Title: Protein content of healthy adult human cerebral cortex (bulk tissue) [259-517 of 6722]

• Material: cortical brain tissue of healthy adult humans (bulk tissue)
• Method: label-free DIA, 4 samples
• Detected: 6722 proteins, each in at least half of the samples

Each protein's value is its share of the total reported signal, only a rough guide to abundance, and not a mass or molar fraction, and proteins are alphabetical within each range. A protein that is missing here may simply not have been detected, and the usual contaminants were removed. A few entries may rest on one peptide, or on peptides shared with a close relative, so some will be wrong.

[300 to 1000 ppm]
ACAT1 (Acetyl-CoA acetyltransferase, mitochondrial); ACTN1 (Alpha-actinin-1); ACTR2 (Actin-related protein 2); ADH5 (Alcohol dehydrogenase class-3); AHCYL1 (S-adenosylhomocysteine hydrolase-like protein 1); AK1 (Adenylate kinase isoenzyme 1); ALDH5A1 (Succinate-semialdehyde dehydrogenase, mitochondrial); ANK2 (Ankyrin-2); ANXA6 (Annexin A6); AP2A2 (AP-2 complex subunit alpha-2); AP3B2 (AP-3 complex subunit beta-2); APOD (Apolipoprotein D); ARF3/ARF1 (ADP-ribosylation factor 3); ATP1B2 (Sodium/potassium-transporting ATPase subunit beta-2); ATP2B1 (Plasma membrane calcium-transporting ATPase 1).
ATP2B3 (Plasma membrane calcium-transporting ATPase 3); ATP5F1C (ATP synthase F(1) complex subunit gamma, mitochondrial); ATP5F1D (ATP synthase F(1) complex subunit delta, mitochondrial); ATP5IF1 (ATPase inhibitor, mitochondrial); ATP6V0A1 (V-type proton ATPase 116 kDa subunit a 1); BSG (Basigin); C1QBP (Complement component 1 Q subcomponent-binding protein, mitochondrial); CAND1 (Cullin-associated NEDD8-dissociated protein 1); CAP1 (Adenylyl cyclase-associated protein 1); CAPZA2 (F-actin-capping protein subunit alpha-2); CCT3 (T-complex protein 1 subunit gamma); CCT6A (T-complex protein 1 subunit zeta); CD59 (CD59 glycoprotein); CEND1 (Cell cycle exit and neuronal differentiation protein 1); CKMT1A (Creatine kinase U-type, mitochondrial).
CLSTN1 (Calsyntenin-1); CLTB (Clathrin light chain B); CNTN2 (Contactin-2); CNTNAP1 (Contactin-associated protein 1); COX4I1 (Cytochrome c oxidase subunit 4 isoform 1, mitochondrial); CRYL1 (Lambda-crystallin homolog); CTNNA2 (Catenin alpha-2); CYB5R3 (NADH-cytochrome b5 reductase 3); CYFIP2 (Cytoplasmic FMR1-interacting protein 2); DCTN2 (Dynactin subunit 2); DDAH1 (N(G),N(G)-dimethylarginine dimethylaminohydrolase 1); DLD (Dihydrolipoyl dehydrogenase, mitochondrial); DLST (Dihydrolipoyllysine-residue succinyltransferase component of 2-oxoglutarate dehydrogenase complex, mitochondrial); DNM1L (Dynamin-1-like protein); DNM3 (Dynamin-3).
DPP6 (A-type potassium channel modulatory protein DPP6); DYNC1H1 (Cytoplasmic dynein 1 heavy chain 1); EEF1G (Elongation factor 1-gamma); EIF3J (Eukaryotic translation initiation factor 3 subunit J); EIF4B (Eukaryotic translation initiation factor 4B); EIF5A (Eukaryotic translation initiation factor 5A-1); EML5 (Echinoderm microtubule-associated protein-like 5); ESD (S-formylglutathione hydrolase); FARSB (Phenylalanine--tRNA ligase beta subunit); FASN (Fatty acid synthase); FH (Fumarate hydratase, mitochondrial); GABARAPL2 (Gamma-aminobutyric acid receptor-associated protein-like 2); GANAB (Neutral alpha-glucosidase AB); GNAI2 (Guanine nucleotide-binding protein G(i) subunit alpha-2); GPM6B (Neuronal membrane glycoprotein M6-b).
GSTO1 (Glutathione S-transferase omega-1); H2BC26 (Histone H2B type 3-B); H4C1 (Histone H4); HADHA (Trifunctional enzyme subunit alpha, mitochondrial); HADHB (Trifunctional enzyme subunit beta, mitochondrial); HAGH (Hydroxyacylglutathione hydrolase, mitochondrial); HAPLN1 (Hyaluronan and proteoglycan link protein 1); HINT1 (Adenosine 5'-monophosphoramidase HINT1); HMGB1 (High mobility group protein B1); HNRNPA1 (Heterogeneous nuclear ribonucleoprotein A1); HNRNPK (Heterogeneous nuclear ribonucleoprotein K); HP (Haptoglobin); HPRT1 (Hypoxanthine-guanine phosphoribosyltransferase); HSD17B4 (Peroxisomal multifunctional enzyme type 2); HSPA4 (Heat shock 70 kDa protein 4).
IDH1 (Isocitrate dehydrogenase [NADP] cytoplasmic); IGHG1 (Immunoglobulin heavy constant gamma 1); IGKC (Immunoglobulin kappa constant); KRAS (GTPase KRas); L1CAM (Neural cell adhesion molecule L1); LASP1 (LIM and SH3 domain protein 1); LGALS3BP (Galectin-3-binding protein); LY6H (Lymphocyte antigen 6H); LYNX1 (Ly-6/neurotoxin-like protein 1); MAL2 (Protein MAL2); MAP1LC3A (Microtubule-associated protein 1 light chain 3 alpha); MAP2K1 (Dual specificity mitogen-activated protein kinase kinase 1); MAPK1 (Mitogen-activated protein kinase 1); MAPRE3 (Microtubule-associated protein RP/EB family member 3); ME3 (NADP-dependent malic enzyme, mitochondrial).
MSN (Moesin); MT3 (Metallothionein-3); NCAM2 (Neural cell adhesion molecule 2); NCAN (Neurocan core protein); NDUFA12 (NADH dehydrogenase [ubiquinone] 1 alpha subcomplex subunit 12); NDUFS2 (NADH dehydrogenase [ubiquinone] iron-sulfur protein 2, mitochondrial); NEGR1 (Neuronal growth regulator 1); NNT (NAD(P) transhydrogenase, mitochondrial); NPM1 (Nucleophosmin); NRCAM (Neuronal cell adhesion molecule); OLA1 (Obg-like ATPase 1); OPA1 (Dynamin-like GTPase OPA1, mitochondrial); OPALIN (Opalin); OPCML (Opioid-binding protein/cell adhesion molecule); OXR1 (Oxidation resistance protein 1).
PADI2 (Protein-arginine deiminase type-2); PAICS (Bifunctional phosphoribosylaminoimidazole carboxylase/phosphoribosylaminoimidazole succinocarboxamide synthetase); PALM (Paralemmin-1); PDHB (Pyruvate dehydrogenase E1 component subunit beta, mitochondrial); PDIA3 (Protein disulfide-isomerase A3); PEPD (Xaa-Pro dipeptidase); PFN1 (Profilin-1); PGM1 (Phosphoglucomutase-1); PHB2 (Prohibitin-2); PHGDH (D-3-phosphoglycerate dehydrogenase); PHYHIPL (Phytanoyl-CoA hydroxylase-interacting protein-like); PLEC (Plectin); PPIF (Peptidyl-prolyl cis-trans isomerase F, mitochondrial); PRKAR2B (cAMP-dependent protein kinase type II-beta regulatory subunit); PRPH (Peripherin).
PRRT2 (Proline-rich transmembrane protein 2); PSAP (Prosaposin); PSAT1 (Phosphoserine aminotransferase); PTPN11 (Tyrosine-protein phosphatase non-receptor type 11); PURA (Transcriptional activator protein Pur-alpha); PYGB (Glycogen phosphorylase, brain form); RAB10 (Ras-related protein Rab-10); RAB3A (Ras-related protein Rab-3A); RALA (Ras-related protein Ral-A); RAN (GTP-binding nuclear protein Ran); RPS11 (Small ribosomal subunit protein uS17); RPS2 (Small ribosomal subunit protein uS5); RTN1 (Reticulon-1); SAMM50 (Sorting and assembly machinery component 50 homolog); SCRN1 (Secernin-1).
SELENBP1 (Methanethiol oxidase); SEPTIN2 (Septin-2); SFPQ (Splicing factor, proline- and glutamine-rich); SLC17A7 (Vesicular glutamate transporter 1); SLC25A4 (ADP/ATP translocase 1); SLC25A5 (ADP/ATP translocase 2); SLC44A1 (Choline transporter-like protein 1); SRI (Sorcin); ST13 (Hsc70-interacting protein); STMN1 (Stathmin); SUCLA2 (Succinate--CoA ligase [ADP-forming] subunit beta, mitochondrial); SV2B (Synaptic vesicle glycoprotein 2B); SYNGR1 (Synaptogyrin-1); SYPL1 (Synaptophysin-like protein 1); TBCB (Tubulin-folding cofactor B).
TCP1 (T-complex protein 1 subunit alpha); TF (Serotransferrin); TMEM30A (Cell cycle control protein 50A); TNC (Tenascin); TOMM70 (Mitochondrial import receptor subunit TOM70); TPP1 (Tripeptidyl-peptidase 1); TPPP3 (Tubulin polymerization-promoting protein family member 3); TRIM2 (Tripartite motif-containing protein 2); TXN (Thioredoxin); UBE2N (Ubiquitin-conjugating enzyme E2 N); UBE2V2 (Ubiquitin-conjugating enzyme E2 variant 2); UBQLN1 (Ubiquilin-1); UGP2 (UTP--glucose-1-phosphate uridylyltransferase); USP14 (Ubiquitin carboxyl-terminal hydrolase 14); VAPB (Vesicle-associated membrane protein-associated protein B/C).
VAT1 (Synaptic vesicle membrane protein VAT-1 homolog); VCP (Transitional endoplasmic reticulum ATPase); VSNL1 (Visinin-like protein 1); YWHAG (14-3-3 protein gamma); YWHAZ (14-3-3 protein zeta/delta).

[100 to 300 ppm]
ACAT2 (Acetyl-CoA acetyltransferase, cytosolic); ACLY (ATP-citrate synthase); ADD3 (Gamma-adducin); ASAH1 (Acid ceramidase); ATP6AP1 (V-type proton ATPase subunit S1); C3 (Complement C3); CA1 (Carbonic anhydrase 1); CALR (Calreticulin); CAPZB (F-actin-capping protein subunit beta); CLTA (Clathrin light chain A); CLU (Clusterin); CNRIP1 (CB1 cannabinoid receptor-interacting protein 1); CORO1C (Coronin-1C); CPNE5 (Copine-5); CRIP2 (Cysteine-rich protein 2); CST3 (Cystatin-C); CTSB (Cathepsin B); DDX1 (ATP-dependent RNA helicase DDX1); DLAT (Dihydrolipoyllysine-residue acetyltransferase component of pyruvate dehydrogenase complex, mitochondrial); DPYSL4 (Dihydropyrimidinase-related protein 4); EEF1A1/EEF1A1P5 (Elongation factor 1-alpha 1); ENPP6 (Glycerophosphocholine cholinephosphodiesterase ENPP6); EPB41L2 (Band 4.1-like protein 2); EVI2A (Protein EVI2A); FABP3 (Fatty acid-binding protein, heart); FABP5 (Fatty acid-binding protein 5).
FARSA (Phenylalanine--tRNA ligase alpha subunit); FBXO2 (F-box only protein 2); FHL1 (Four and a half LIM domains protein 1); FKBP2 (Peptidyl-prolyl cis-trans isomerase FKBP2); GDA (Guanine deaminase); GPRIN1 (G protein-regulated inducer of neurite outgrowth 1); H1-0 (Histone H1.0); H3-7 (Histone H3-7); HEPACAM (Hepatic and glial cell adhesion molecule); HNRNPA3 (Heterogeneous nuclear ribonucleoprotein A3); HSPH1 (Heat shock protein 105 kDa); IARS2 (Isoleucine--tRNA ligase, mitochondrial); ICAM5 (Intercellular adhesion molecule 5); IDH3B (Isocitrate dehydrogenase [NAD] subunit beta, mitochondrial); IGHG2 (Immunoglobulin heavy constant gamma 2); KCTD12 (BTB/POZ domain-containing protein KCTD12); KIAA1755 (Uncharacterized protein KIAA1755); LMNA (Prelamin-A/C); MAPK15 (Mitogen-activated protein kinase 15); MARCKSL1 (MARCKS-related protein); MVD (Diphosphomevalonate decarboxylase); MYADM (Myeloid-associated differentiation marker); NDRG1 (Protein NDRG1); NDUFA10 (NADH dehydrogenase [ubiquinone] 1 alpha subcomplex subunit 10, mitochondrial); NDUFB6 (NADH dehydrogenase [ubiquinone] 1 beta subcomplex subunit 6); NDUFS4 (NADH dehydrogenase [ubiquinone] iron-sulfur protein 4, mitochondrial).
NDUFS7 (NADH dehydrogenase [ubiquinone] iron-sulfur protein 7, mitochondrial); NDUFV1 (NADH dehydrogenase [ubiquinone] flavoprotein 1, mitochondrial); NECAP1 (Adaptin ear-binding coat-associated protein 1); NHERF1 (Na(+)/H(+) exchange regulatory cofactor NHE-RF1); NRGN (Neurogranin); OGDH (2-oxoglutarate dehydrogenase complex component E1); PA2G4 (Proliferation-associated protein 2G4); PAK1 (Serine/threonine-protein kinase PAK 1); PDCD6IP (Programmed cell death 6-interacting protein); PGM2L1 (Glucose 1,6-bisphosphate synthase); PIP4K2A (Phosphatidylinositol 5-phosphate 4-kinase type-2 alpha); PLCB1 (1-phosphatidylinositol 4,5-bisphosphate phosphodiesterase beta-1); PLIN3 (Perilipin-3); PPIB (Peptidyl-prolyl cis-trans isomerase B); PRDX5 (Peroxiredoxin-5, mitochondrial); PRPS1 (Ribose-phosphate pyrophosphokinase 1); RAB5B (Ras-related protein Rab-5B); RACK1 (Small ribosomal subunit protein RACK1); RHOB (Rho-related GTP-binding protein RhoB); RHOG (Rho-related GTP-binding protein RhoG); RPL8 (Large ribosomal subunit protein uL2); SCCPDH (Saccharopine dehydrogenase-like oxidoreductase); SCN2B (Sodium channel regulatory subunit beta-2); SFXN1 (Sideroflexin-1); SLC12A5 (Solute carrier family 12 member 5); SLC1A3 (Excitatory amino acid transporter 1).
SLC25A11 (Mitochondrial 2-oxoglutarate/malate carrier protein); SLC2A3 (Solute carrier family 2, facilitated glucose transporter member 3); SNRNP70 (U1 small nuclear ribonucleoprotein 70 kDa); SPTBN2 (Spectrin beta chain, non-erythrocytic 2); SV2A (Synaptic vesicle glycoprotein 2A); TMA7B/TMA7 (Translation machinery-associated protein 7B); TUBB (Tubulin beta chain); UBE2M (NEDD8-conjugating enzyme Ubc12); VIM (Vimentin); WBP2 (WW domain-binding protein 2); XRCC6 (X-ray repair cross-complementing protein 6).